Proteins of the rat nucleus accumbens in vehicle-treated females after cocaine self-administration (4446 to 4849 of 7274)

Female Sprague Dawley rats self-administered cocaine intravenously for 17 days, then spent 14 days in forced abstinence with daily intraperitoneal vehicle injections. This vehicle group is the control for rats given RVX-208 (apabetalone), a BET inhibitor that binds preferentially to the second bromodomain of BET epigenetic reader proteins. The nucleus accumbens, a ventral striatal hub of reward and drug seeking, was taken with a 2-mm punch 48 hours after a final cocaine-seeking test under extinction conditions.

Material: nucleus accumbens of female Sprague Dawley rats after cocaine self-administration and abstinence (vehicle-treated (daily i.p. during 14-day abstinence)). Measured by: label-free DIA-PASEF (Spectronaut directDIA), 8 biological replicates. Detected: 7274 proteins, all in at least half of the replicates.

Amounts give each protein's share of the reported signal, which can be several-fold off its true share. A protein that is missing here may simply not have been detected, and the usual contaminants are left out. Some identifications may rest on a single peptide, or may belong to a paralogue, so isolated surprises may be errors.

4446. Ssrp1 – FACT complex subunit SSRP1	34 ppm
4447. AABR07021573.2 – Actin, cytoplasmic 2	34 ppm
4448. Scpep1 – Retinoid-inducible serine carboxypeptidase	34 ppm
4449. Mcat – Malonyl-CoA-acyl carrier protein transacylase	34 ppm
4450. Tnfaip8l3 – TNF alpha induced protein 8 like 3	34 ppm
4451. Cdc40 – Cdc40 protein	34 ppm
4452. Nrn1 – Neuritin	34 ppm
4453. Mustn1 – Musculoskeletal embryonic nuclear protein 1	34 ppm
4454. ENSRNOG00000069392 – dihydrolipoyl dehydrogenase	34 ppm
4455. Cryz – Quinone oxidoreductase	34 ppm
4456. P2ry12 – P2Y purinoceptor 12	34 ppm
4457. Pikfyve – 1-phosphatidylinositol-3-phosphate 5-kinase	34 ppm
4458. Usp31 – ubiquitinyl hydrolase 1	34 ppm
4459. Dnajc16 – DnaJ homolog subfamily C member 16	34 ppm
4460. Emc4 – ER membrane protein complex subunit 4	34 ppm
4461. Pcna – Proliferating cell nuclear antigen	34 ppm
4462. Lmbrd1 – Lysosomal cobalamin transport escort protein LMBD1	33 ppm
4463. Snrpe – Small nuclear ribonucleoprotein E	33 ppm
4464. Adcyap1r1 – Pituitary adenylate cyclase-activating polypeptide type I receptor	33 ppm
4465. Elavl4 – ELAV-like protein 4	33 ppm
4466. Fyttd1 – UAP56-interacting factor	33 ppm
4467. Phip – Pleckstrin homology domain interacting protein	33 ppm
4468. Cyb5r2 – NADH-cytochrome b5 reductase 2	33 ppm
4469. Gtf2a1 – Transcription initiation factor IIA subunit 1	33 ppm
4470. Ctdp1 – protein-serine/threonine phosphatase	33 ppm
4471. Adar – Double-stranded RNA-specific adenosine deaminase	33 ppm
4472. Rbm4b – RNA-binding protein 4B	33 ppm
4473. Wipi1 – WD repeat domain, phosphoinositide interacting 1	33 ppm
4474. Amer2 – APC membrane recruitment protein 2	33 ppm
4475. Pld2 – Phospholipase D2	33 ppm
4476. Lrrc73 – Leucine-rich repeat-containing protein 73	33 ppm
4477. Spata1 – Spermatogenesis-associated protein 1	33 ppm
4478. Fbxo6 – F-box only protein 6	33 ppm
4479. Sms – Spermine synthase, pseudogene 2	33 ppm
4480. Ces1c – Carboxylesterase 1C	33 ppm
4481. Eif5a2 – Eukaryotic translation initiation factor 5A	33 ppm
4482. Mboat2 – Membrane-bound glycerophospholipid O-acyltransferase 2	33 ppm
4483. Cntn3 – Contactin-3	33 ppm
4484. Tfb1m – Dimethyladenosine transferase 1, mitochondrial	33 ppm
4485. Rundc3b – RUN domain-containing protein 3B	33 ppm
4486. Cacna1a – Voltage-dependent P/Q-type calcium channel subunit alpha-1A	33 ppm
4487. Strip1 – Striatin-interacting protein 1	33 ppm
4488. Cpsf2 – Cleavage and polyadenylation specificity factor subunit 2	33 ppm
4489. Acadsb – Short/branched chain specific acyl-CoA dehydrogenase, mitochondrial	33 ppm
4490. Ptp4a2 – Protein tyrosine phosphatase type IVA 2	33 ppm
4491. ENSRNOG00000063707 – Ig-like domain-containing protein	33 ppm
4492. Ndufs6 – NADH:ubiquinone oxidoreductase subunit S6-like 1	33 ppm, seen in 7 of 8
4493. Acot1 – Acyl-coenzyme A thioesterase 1	33 ppm
4494. Cdipt – CDP-diacylglycerol--inositol 3-phosphatidyltransferase	33 ppm
4495. Cert1 – Ceramide transfer protein	33 ppm
4496. Coq10a – Coenzyme Q10A	33 ppm
4497. Gabrd – Gamma-aminobutyric acid receptor subunit delta	33 ppm
4498. Rtn4r – Reticulon-4 receptor	33 ppm
4499. Sephs1 – Selenide, water dikinase 1	33 ppm
4500. Ncbp1 – Nuclear cap-binding protein subunit 1	33 ppm
4501. Tub – Tubby protein homolog	33 ppm
4502. Prtfdc1 – Phosphoribosyl transferase domain containing 1	33 ppm
4503. Micos10 – MICOS complex subunit Mic10	33 ppm
4504. Smarca1 – SWI/SNF related, matrix associated, actin dependent regulator of chromatin, subfamily a, member 1	33 ppm
4505. Gfra1 – GDNF family receptor alpha-1	33 ppm
4506. Olfm2 – Noelin-2	33 ppm
4507. Nek3 – NIMA-related kinase 3	33 ppm
4508. Tdrd7 – Tudor domain-containing protein 7	33 ppm
4509. Uba5 – Ubiquitin-like modifier-activating enzyme 5	33 ppm
4510. Ube2j1 – E2 ubiquitin-conjugating enzyme	33 ppm
4511. Ppp1r3f – Protein phosphatase 1, regulatory subunit 3F	33 ppm
4512. F8a1 – 40-kDa huntingtin-associated protein	33 ppm
4513. Rbfox1 – RNA binding protein fox-1 homolog 1	33 ppm
4514. Aktip – AKT-interacting protein	33 ppm
4515. Fcho2 – F-BAR domain only protein 2	33 ppm
4516. Cdh6 – Cadherin-6	33 ppm
4517. Hmgn3 – High mobility group nucleosome-binding domain-containing protein 3	33 ppm, seen in 6 of 8
4518. Zyx – Zyxin	33 ppm
4519. Srsf11 – Serine and arginine rich splicing factor 11	33 ppm
4520. Ankrd17 – Ankyrin repeat domain 17	33 ppm
4521. Doc2b – Double C2-like domain-containing protein beta	33 ppm
4522. Prkcd – Protein kinase C delta type	33 ppm
4523. Lyrm7 – Complex III assembly factor LYRM7	33 ppm
4524. Hectd3 – HECT domain E3 ubiquitin protein ligase 3	33 ppm
4525. Psd2 – Pleckstrin and Sec7 domain containing 2	33 ppm
4526. Cisd3 – CDGSH iron sulfur domain 3	33 ppm
4527. Nfyb – Nuclear transcription factor Y subunit beta	33 ppm
4528. Rictor – RPTOR independent companion of MTOR, complex 2	33 ppm
4529. Trappc2b – Trafficking protein particle complex subunit 2B	33 ppm
4530. Gcat – Glycine C-acetyltransferase	33 ppm
4531. ENSRNOG00000066203 – Ig-like domain-containing protein	33 ppm, seen in 7 of 8
4532. Spock3 – SPARC/osteonectin, cwcv and kazal like domains proteoglycan 3	33 ppm
4533. Camk2n1 – Calcium/calmodulin-dependent protein kinase II inhibitor 1	33 ppm
4534. Ccnyl1 – Cyclin Y-like 1	33 ppm
4535. Tmem94 – Transmembrane protein 94	33 ppm
4536. Fam107b – Protein FAM107B	33 ppm
4537. Snurf-ps2 – Small nuclear ribonucleoprotein-associated protein	33 ppm, seen in 7 of 8
4538. Lsm7 – LSM7 homolog, U6 small nuclear RNA and mRNA degradation associated	33 ppm
4539. Gtpbp3 – 5-taurinomethyluridine-[tRNA] synthase subunit GTPB3, mitochondrial	33 ppm, seen in 7 of 8
4540. Vps39 – VPS39 subunit of HOPS complex	33 ppm
4541. ENSRNOG00000068788 – Pyruvate kinase	33 ppm
4542. Rgs9 – Regulator of G-protein signaling 9	33 ppm
4543. Ocln – Occludin	33 ppm
4544. Ncstn – Nicastrin	33 ppm
4545. Usp8 – ubiquitinyl hydrolase 1	32 ppm
4546. Rnf7 – cullin-RING-type E3 NEDD8 transferase	32 ppm
4547. Dnal4 – Dynein light chain	32 ppm
4548. Gprasp1 – G-protein coupled receptor-associated sorting protein 1	32 ppm
4549. Pgm5 – Phosphoglucomutase-like protein 5	32 ppm
4550. Bet1 – BET1 homolog	32 ppm
4551. Scn1a – Sodium channel protein type 1 subunit alpha	32 ppm
4552. Snrpf – Sm protein F	32 ppm
4553. Tceal6 – Transcription elongation factor A like 3	32 ppm
4554. Rab29 – Ras-related protein Rab-7L1	32 ppm
4555. Naa25 – N(alpha)-acetyltransferase 25, NatB auxiliary subunit	32 ppm
4556. Atp9b – Probable phospholipid-transporting ATPase IIB	32 ppm
4557. Ppp2r2c – Serine/threonine-protein phosphatase 2A 55 kDa regulatory subunit B gamma isoform	32 ppm
4558. Myo9b – Unconventional myosin-IXb	32 ppm
4559. Utrn – Utrophin	32 ppm
4560. Pls1 – Plastin 1	32 ppm
4561. Rlbp1 – Retinaldehyde binding protein 1	32 ppm
4562. Pak5 – Serine/threonine-protein kinase PAK 5	32 ppm
4563. P2rx7 – P2X purinoceptor 7	32 ppm
4564. Arid1b – AT-rich interaction domain 1B	32 ppm
4565. Alg11 – GDP-Man:Man(3)GlcNAc(2)-PP-Dol alpha-1,2-mannosyltransferase	32 ppm
4566. Wdr91 – WD repeat-containing protein 91	32 ppm
4567. Zfp428 – Zinc finger protein 428	32 ppm
4568. Slc9a6 – Sodium/hydrogen exchanger 6	32 ppm
4569. Kat7 – Histone acetyltransferase KAT7	32 ppm
4570. Ears2 – Nondiscriminating glutamyl-tRNA synthetase EARS2, mitochondrial	32 ppm
4571. Qprt – Nicotinate-nucleotide pyrophosphorylase [carboxylating]	32 ppm, seen in 7 of 8
4572. Ccdc25 – Coiled-coil domain-containing protein 25	32 ppm
4573. Abl1 – Tyrosine-protein kinase	32 ppm
4574. Ints3 – Integrator complex subunit 3	32 ppm
4575. Dgkg – Diacylglycerol kinase gamma	32 ppm
4576. Glyr1 – Cytokine-like nuclear factor N-PAC	32 ppm
4577. Prkag1 – 5'-AMP-activated protein kinase subunit gamma-1	32 ppm
4578. Heatr5b – HEAT repeat containing 5B	32 ppm
4579. Mctp1 – Multiple C2 and transmembrane domain containing 1	32 ppm
4580. Cpsf1 – Cleavage and polyadenylation specific factor 1	32 ppm
4581. Cep192 – Centrosomal protein 192	32 ppm
4582. Smap1 – Small ArfGAP 1	32 ppm
4583. Gga3 – ADP-ribosylation factor-binding protein GGA3	32 ppm
4584. Zzef1 – Zinc finger ZZ-type and EF-hand domain containing 1	32 ppm
4585. Sorcs2 – Sortilin-related VPS10 domain containing receptor 2	32 ppm
4586. Tmem68 – Transmembrane protein 68	32 ppm
4587. Ntpcr – Nucleoside-triphosphatase, cancer-related	32 ppm
4588. Taf15 – TATA-box binding protein associated factor 15	32 ppm
4589. Suds3 – SDS3 homolog, SIN3A corepressor complex component	32 ppm
4590. Bltp3b – Bridge-like lipid transfer protein family member 3B	32 ppm
4591. Syne2 – Spectrin repeat containing nuclear envelope protein 2	32 ppm
4592. Zdhhc5 – Palmitoyltransferase ZDHHC5	32 ppm
4593. Golga3 – Golgin A3	32 ppm
4594. Rab6a – RAB6A, member RAS oncogene family	32 ppm
4595. Bcl2l1 – Bcl-2-like protein 1	32 ppm
4596. Mapk8ip2 – C-Jun-amino-terminal kinase-interacting protein 2	32 ppm
4597. Ppih – Peptidyl-prolyl cis-trans isomerase	32 ppm
4598. Mrpl20 – Mitochondrial ribosomal protein L20	32 ppm
4599. Elfn1 – Extracellular leucine-rich repeat and fibronectin type III domain containing 1	32 ppm
4600. Diaph2 – Diaphanous-related formin 2	32 ppm
4601. Gm2a – Ganglioside GM2 activator	32 ppm
4602. Dipk1b – Divergent protein kinase domain 1B	32 ppm
4603. Wdr35 – WD repeat-containing protein 35	32 ppm
4604. Abcb10 – ATP binding cassette subfamily B member 10	32 ppm
4605. Itch – E3 ubiquitin-protein ligase	32 ppm
4606. Rtn4rl2 – Reticulon-4 receptor-like 2	32 ppm
4607. Itih5 – Inter-alpha-trypsin inhibitor heavy chain 5	32 ppm
4608. Coil – Coilin	32 ppm
4609. Brd4 – Bromodomain containing 4	32 ppm
4610. Cept1 – Choline/ethanolaminephosphotransferase 1	32 ppm
4611. Wdr45 – WD repeat domain phosphoinositide-interacting protein 4	32 ppm
4612. Nrip2 – Nuclear receptor interacting protein 2	32 ppm
4613. Fdft1 – Squalene synthase	32 ppm
4614. Cftr – Cystic fibrosis transmembrane conductance regulator	32 ppm
4615. Efnb2 – Ephrin B2	32 ppm
4616. Clic1 – Chloride intracellular channel protein 1	32 ppm
4617. Oprm1 – Mu-type opioid receptor	32 ppm
4618. Pfdn1 – Prefoldin subunit 1	32 ppm
4619. Hmgb2 – High mobility group protein B2	32 ppm
4620. Rasgrf2 – Ras-specific guanine nucleotide-releasing factor 2	32 ppm
4621. Nudt16l1 – Nudix hydrolase 16 like 1	32 ppm
4622. D430041D05Rikl – RIKEN cDNA D430041D05 gene	32 ppm
4623. Abhd17a – Alpha/beta hydrolase domain-containing protein 17A	32 ppm
4624. Glrx2 – Glutaredoxin-2, mitochondrial	32 ppm
4625. Clptm1 – CLPTM1 regulator of GABA type A receptor forward trafficking	32 ppm
4626. Hspb8 – Heat shock protein beta-8	32 ppm
4627. Hspb1 – Heat shock protein beta-1	32 ppm
4628. Gchfr – GTP cyclohydrolase 1 feedback regulatory protein	32 ppm
4629. Ppp6r2 – Protein phosphatase 6, regulatory subunit 2	32 ppm
4630. Gale – UDP-glucose 4-epimerase	32 ppm
4631. Sptlc1 – Serine palmitoyltransferase 1	32 ppm
4632. Fn1 – Fibronectin	31 ppm
4633. Abca2 – ATP-binding cassette sub-family A member 2	31 ppm
4634. Tmem41a – Transmembrane protein 41a	31 ppm
4635. Csad – Cysteine sulfinic acid decarboxylase	31 ppm
4636. Apoh – Beta-2-glycoprotein 1	31 ppm
4637. Tmem126b – Complex I assembly factor TMEM126B, mitochondrial	31 ppm
4638. Man2a2 – Alpha-mannosidase	31 ppm
4639. Mrpl12 – Mitochondrial ribosomal protein L12	31 ppm
4640. Rbmx – RNA-binding motif protein, X chromosome	31 ppm
4641. Fam3c – Protein FAM3C	31 ppm, seen in 6 of 8
4642. Igtp – Interferon gamma induced GTPase	31 ppm, seen in 7 of 8
4643. Emb – Embigin	31 ppm
4644. Cptp – Ceramide-1-phosphate transfer protein	31 ppm
4645. Ttc39c – Tetratricopeptide repeat protein 39C	31 ppm
4646. Nudcd1 – NudC domain-containing protein 1	31 ppm
4647. Shfl – Shiftless antiviral inhibitor of ribosomal frameshifting protein homolog	31 ppm
4648. Adcy1 – Adenylate cyclase type 1	31 ppm
4649. Wdr18 – WD repeat-containing protein 18	31 ppm
4650. Rabgap1l – RAB GTPase activating protein 1-like	31 ppm
4651. Thsd7a – Thrombospondin type 1 domain containing 7A	31 ppm
4652. Coch – Cochlin	31 ppm
4653. Pum2 – Pumilio RNA-binding family member 2	31 ppm
4654. Rgs12 – Regulator of G-protein signaling 12	31 ppm
4655. Qrsl1 – Glutamyl-tRNA(Gln) amidotransferase subunit A, mitochondrial	31 ppm
4656. Bod1l1 – Biorientation of chromosomes in cell division 1-like 1	31 ppm
4657. Pex13 – Peroxisomal membrane protein PEX13	31 ppm, seen in 7 of 8
4658. Stard7 – StAR-related lipid transfer domain containing 7	31 ppm
4659. Zc3hc1 – Zc3hc1 protein	31 ppm
4660. Lbr – Delta(14)-sterol reductase LBR	31 ppm
4661. ENSRNOG00000065952 – Ig-like domain-containing protein	31 ppm
4662. Dpy19l1 – Protein C-mannosyl-transferase DPY19L1	31 ppm
4663. Ift81 – Intraflagellar transport protein 81 homolog	31 ppm
4664. Nasp – Nuclear autoantigenic sperm protein	31 ppm
4665. Tpgs1 – Tubulin polyglutamylase complex subunit 1	31 ppm
4666. Elmod1 – ELMO domain containing 1	31 ppm
4667. Akr1e2 – 1,5-anhydro-D-fructose reductase	31 ppm
4668. Mrps24 – Mitochondrial ribosomal protein S24	31 ppm
4669. Dennd4b – DENN domain containing 4B	31 ppm
4670. Hexim1 – Protein HEXIM1	31 ppm
4671. Larp6 – La ribonucleoprotein 6, translational regulator	31 ppm
4672. Slc7a1 – Solute carrier family 7 member 1	31 ppm
4673. Snw1 – SNW domain-containing protein 1	31 ppm
4674. Acot11 – Acyl-CoA thioesterase 11	31 ppm
4675. Ccdc85a – Coiled-coil domain containing 85A	31 ppm
4676. Nav3 – Neuron navigator 3	31 ppm
4677. Lrrc4c – Leucine rich repeat containing 4C	31 ppm
4678. Col4a2 – Collagen type IV alpha 2 chain	31 ppm
4679. Sgk3 – Serine/threonine-protein kinase Sgk3	31 ppm
4680. Eif4e2 – Cholinergic receptor nicotinic gamma subunit	31 ppm
4681. Ppp2r2d – Serine/threonine-protein phosphatase 2A 55 kDa regulatory subunit B	31 ppm
4682. Copg1 – Coatomer subunit gamma-1	31 ppm
4683. Pofut1 – GDP-fucose protein O-fucosyltransferase 1	31 ppm
4684. Znf365 – Protein ZNF365	31 ppm
4685. Cldnd1 – Claudin domain containing 1	31 ppm
4686. Cdc42ep1 – Cdc42 effector protein 1	31 ppm
4687. Myo9a – Unconventional myosin-IXa	31 ppm
4688. Ndufab1 – Acyl carrier protein	31 ppm
4689. Naa30 – N(alpha)-acetyltransferase 30, NatC catalytic subunit	31 ppm
4690. Slc39a10 – Solute carrier family 39 member 10	31 ppm
4691. Tmpo – Lamina-associated polypeptide 2, isoform beta	31 ppm
4692. Flnb – Filamin B	31 ppm
4693. Slc12a6 – Solute carrier family 12, member 6	31 ppm
4694. Rdh13 – Retinol dehydrogenase 13	31 ppm
4695. Wwp1 – HECT-type E3 ubiquitin transferase	31 ppm
4696. Glce – heparosan-N-sulfate-glucuronate 5-epimerase	31 ppm
4697. Josd2 – ubiquitinyl hydrolase 1	31 ppm
4698. Rtn4rl1 – Reticulon-4 receptor-like 1	31 ppm
4699. Cacng3 – Voltage-dependent calcium channel gamma-3 subunit	31 ppm
4700. Aif1l – Allograft inflammatory factor 1-like	31 ppm
4701. Msto1 – Protein misato homolog 1	31 ppm
4702. Isoc2 – Isochorismatase domain-containing protein 2	31 ppm
4703. Ubap2 – Ubiquitin-associated protein 2	31 ppm
4704. Eepd1 – Endonuclease/exonuclease/phosphatase family domain-containing protein 1	31 ppm
4705. Tecpr1 – Tectonin beta-propeller repeat-containing protein 1	31 ppm
4706. Hrh1 – Histamine H1 receptor	31 ppm
4707. Cpne9 – Copine-9	31 ppm
4708. Tmem9b – TMEM9 domain family, member B	31 ppm
4709. Retreg2 – Reticulophagy regulator family member 2	30 ppm
4710. Entpd1 – Ectonucleoside triphosphate diphosphohydrolase 1	30 ppm
4711. Mtrf1 – Mitochondrial translation release factor 1	30 ppm
4712. ENSRNOG00000067512 – Glutamyl/glutaminyl-tRNA synthetase class Ib catalytic domain-containing protein	30 ppm, seen in 7 of 8
4713. Ppig – Peptidyl-prolyl cis-trans isomerase G	30 ppm
4714. Rimoc1 – RAB7A interacting MON1-CCZ1 complex subunit 1	30 ppm
4715. Stx17 – Syntaxin-17	30 ppm
4716. Prkg2 – cGMP-dependent protein kinase 2	30 ppm
4717. Rabl2 – RAB, member of RAS oncogene family like 2	30 ppm
4718. Tmem167a – Protein kish	30 ppm
4719. Ndor1 – NADPH-dependent diflavin oxidoreductase 1	30 ppm
4720. Zpr1 – ZPR1 zinc finger	30 ppm
4721. Scfd2 – Sec1 family domain containing 2	30 ppm
4722. Cacnb2 – Voltage-dependent L-type calcium channel subunit beta-2	30 ppm
4723. Tns1 – Tensin 1	30 ppm
4724. Snap23 – Synaptosomal-associated protein 23	30 ppm
4725. Sin3a – SIN3 transcription regulator family member A	30 ppm
4726. Rnls – Renalase	30 ppm, seen in 6 of 8
4727. Tmem119 – Transmembrane protein 119	30 ppm
4728. Ddrgk1 – DDRGK domain-containing protein 1	30 ppm
4729. Tm9sf3 – Transmembrane 9 superfamily member	30 ppm
4730. Rsf1 – Remodeling and spacing factor 1	30 ppm
4731. Fgf14 – Fibroblast growth factor 14	30 ppm
4732. Armc9 – LisH domain-containing protein ARMC9	30 ppm
4733. Mybbp1a – Myb-binding protein 1A	30 ppm
4734. Mcam – Cell surface glycoprotein MUC18	30 ppm
4735. Mmgt1 – ER membrane protein complex subunit 5	30 ppm
4736. Nme7 – Nucleoside diphosphate kinase homolog 7	30 ppm
4737. Psme3 – Glucose-6-phosphatase catalytic subunit 1	30 ppm
4738. Plcb3 – 1-phosphatidylinositol 4,5-bisphosphate phosphodiesterase beta-3	30 ppm
4739. Fbxl4 – F-box and leucine-rich repeat protein 4	30 ppm
4740. Ypel5 – Protein yippee-like	30 ppm
4741. Tram1 – Translocating chain-associated membrane protein 1	30 ppm, seen in 7 of 8
4742. Rundc3a – RUN domain-containing protein 3A	30 ppm
4743. Crabp2 – Cellular retinoic acid-binding protein 2	30 ppm, seen in 6 of 8
4744. Hypk – Huntingtin interacting protein K	30 ppm
4745. Tns3 – Tensin 3	30 ppm
4746. Drg1 – Developmentally regulated GTP binding protein 1	30 ppm
4747. Sestd1 – SEC14 and spectrin domain containing 1	30 ppm
4748. Gsdme – Gasdermin E	30 ppm
4749. Dcxr – L-xylulose reductase	30 ppm
4750. Snrpc – U1 small nuclear ribonucleoprotein C	30 ppm
4751. Kras – GTPase KRas	30 ppm
4752. Ppp1r16b – Protein phosphatase 1, regulatory subunit 16B	30 ppm
4753. Cfp – Complement factor properdin	30 ppm, seen in 6 of 8
4754. Mrpl19 – Large ribosomal subunit protein bL19m	30 ppm
4755. Parl – Presenilin-associated rhomboid-like protein, mitochondrial	30 ppm
4756. Jakmip1 – Janus kinase and microtubule-interacting protein 1	30 ppm
4757. Reep6 – Receptor expression-enhancing protein 6	30 ppm
4758. Arl2bp – ADP-ribosylation factor-like protein 2-binding protein	30 ppm
4759. Pex3 – Peroxisomal biogenesis factor 3	30 ppm
4760. Cxadr – Coxsackievirus and adenovirus receptor homolog	30 ppm
4761. Slc25a46 – Mitochondrial outer membrane protein SLC25A46	30 ppm
4762. Etnk1 – ethanolamine kinase	30 ppm
4763. Nipa1 – NIPA magnesium transporter 1	30 ppm
4764. Sh3pxd2a – SH3 and PX domains 2A	30 ppm
4765. Vps37a – VPS37A subunit of ESCRT-I	30 ppm
4766. Glt1d1 – Glycosyltransferase 1 domain containing 1	30 ppm
4767. Abcf3 – ATP-binding cassette sub-family F member 3	30 ppm
4768. Gna14 – Guanine nucleotide-binding protein subunit alpha	30 ppm
4769. Necap2 – Adaptin ear-binding coat-associated protein 2	30 ppm
4770. Nt5c – 5', 3'-nucleotidase, cytosolic	30 ppm
4771. Serpina3k – Serine protease inhibitor A3K	30 ppm
4772. Pex10 – RING-type E3 ubiquitin transferase	30 ppm
4773. Carmil1 – Capping protein regulator and myosin 1 linker 1	30 ppm
4774. Kirrel1 – Kin of IRRE-like protein 1	30 ppm
4775. Tigar – Fructose-2,6-bisphosphatase TIGAR	30 ppm
4776. Qtrt1 – Queuine tRNA-ribosyltransferase catalytic subunit 1	30 ppm
4777. Grin2a – Glutamate receptor ionotropic, NMDA 2A	30 ppm
4778. Dennd11 – DENN domain-containing protein 11	30 ppm
4779. Tubgcp2 – Gamma-tubulin complex component	30 ppm
4780. Exosc9 – Exosome complex component RRP45	30 ppm
4781. Col15a1 – Collagen type XV alpha 1 chain	30 ppm
4782. Snx15 – Sorting nexin-15	30 ppm
4783. Kctd21 – Potassium channel tetramerization domain containing 21	30 ppm
4784. Bag4 – BAG cochaperone 4	30 ppm
4785. Rpa3 – Replication protein A3	30 ppm
4786. Asic2 – Acid-sensing ion channel 2	30 ppm
4787. Dnajb3 – DnaJ heat shock protein family (Hsp40) member B3	30 ppm, seen in 7 of 8
4788. Dzip3 – RING-type E3 ubiquitin transferase	30 ppm
4789. Dennd5a – DENN domain-containing protein 5A	30 ppm
4790. Fads6 – Fatty acid desaturase 6	30 ppm, seen in 7 of 8
4791. Lrp1b – LDL receptor related protein 1B	30 ppm
4792. Arap1 – ArfGAP with RhoGAP domain, ankyrin repeat and PH domain 1	30 ppm
4793. Cep41 – Centrosomal protein of 41 kDa	30 ppm
4794. Fadd – FAS-associated death domain protein	30 ppm
4795. Hoga1 – 4-hydroxy-2-oxoglutarate aldolase, mitochondrial	30 ppm
4796. Mad1l1 – Mitotic arrest deficient 1 like 1	30 ppm
4797. Smyd5 – Histone-lysine N-trimethyltransferase SMYD5	30 ppm
4798. Use1 – Vesicle transport protein USE1	30 ppm
4799. Dennd1a – DENN domain containing 1A	30 ppm
4800. Cobl – Protein cordon-bleu	30 ppm
4801. Herc1 – HECT and RLD domain containing E3 ubiquitin protein ligase family member 1	29 ppm
4802. Pfdn5 – Prefoldin subunit 5	29 ppm
4803. Myo1e – Unconventional myosin-Ie	29 ppm
4804. Bmp10 – Bone morphogenetic protein 10	29 ppm, seen in 6 of 8
4805. Vps11 – Vacuolar protein sorting-associated protein 11 homolog	29 ppm
4806. Rnmt – mRNA cap guanine-N(7) methyltransferase	29 ppm
4807. Abca5 – Cholesterol transporter ABCA5	29 ppm, seen in 7 of 8
4808. Sbno1 – Strawberry notch homolog 1	29 ppm
4809. Tsc22d4 – TSC22 domain family protein 4	29 ppm
4810. Fam20b – FAM20B, glycosaminoglycan xylosylkinase	29 ppm
4811. Pigu – GPI-anchor transamidase component PIGU	29 ppm
4812. Fkbp15 – peptidylprolyl isomerase	29 ppm
4813. Dguok – Deoxyguanosine kinase	29 ppm
4814. ENSRNOG00000063148 – Ig-like domain-containing protein	29 ppm, seen in 7 of 8
4815. Slc1a1 – Excitatory amino acid transporter 3	29 ppm
4816. Map3k7 – Mitogen-activated protein kinase kinase kinase 7	29 ppm
4817. Nfib – Nuclear factor 1	29 ppm, seen in 6 of 8
4818. Prkaa2 – 5'-AMP-activated protein kinase catalytic subunit alpha-2	29 ppm
4819. Ppil4 – Peptidyl-prolyl cis-trans isomerase	29 ppm
4820. Astn2 – Astrotactin 2	29 ppm
4821. Sumo1 – Small ubiquitin-related modifier 1	29 ppm
4822. Nfx1 – Nuclear transcription factor, X-box binding 1	29 ppm
4823. Rb1cc1 – RB1-inducible coiled-coil 1	29 ppm
4824. Irf2bp2 – Interferon regulatory factor 2 binding protein 2	29 ppm
4825. Csdc2 – Cold shock domain-containing protein C2	29 ppm
4826. Dsp – Desmoplakin	29 ppm
4827. Itgb5 – Integrin beta	29 ppm, seen in 7 of 8
4828. Klhl13 – Kelch-like family member 13	29 ppm
4829. Rtkn – Rhotekin	29 ppm
4830. Atp6v0c – V-type proton ATPase 16 kDa proteolipid subunit c	29 ppm
4831. Stambp – STAM-binding protein	29 ppm
4832. Ag2 – Uncharacterized protein C11orf96 homolog	29 ppm
4833. Asah2 – Neutral ceramidase	29 ppm
4834. Hecw1 – HECT-type E3 ubiquitin transferase	29 ppm
4835. Ctsa – Carboxypeptidase	29 ppm
4836. Nol9 – Nucleolar protein 9	29 ppm
4837. Mrps23 – Mitochondrial ribosomal protein S23	29 ppm
4838. Ttpal – Alpha tocopherol transfer protein like	29 ppm
4839. Q642A4 – UPF0598 protein C8orf82 homolog	29 ppm
4840. Anapc1 – Anaphase promoting complex subunit 1	29 ppm
4841. Ccdc85c – Coiled-coil domain containing 85C	29 ppm
4842. Rprd1b – Regulation of nuclear pre-mRNA domain-containing protein	29 ppm
4843. Tmem143 – Transmembrane protein 143	29 ppm
4844. Ston2 – Stonin-2	29 ppm
4845. Pin4 – Peptidyl-prolyl cis-trans isomerase	29 ppm
4846. Dynlt1 – Dynein light chain Tctex-type 1	29 ppm
4847. Stau1 – Staufen double-stranded RNA binding protein 1	29 ppm
4848. Acta1 – Actin, alpha skeletal muscle	29 ppm
4849. Lrrc10b – Leucine rich repeat containing 10B	29 ppm